Labeo rohita Acetyl-mitochondrial (ROHU_007598)

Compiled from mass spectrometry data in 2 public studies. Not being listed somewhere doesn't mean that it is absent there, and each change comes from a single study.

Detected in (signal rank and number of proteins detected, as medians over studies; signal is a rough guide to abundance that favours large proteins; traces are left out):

* kidney; rank 69 of 820 (1 study)
* kidney (Labeo rohita with Edwardsiella tarda); rank 100 of 660 (1 study)
* intestine; rank 200 of 2000 (1 study)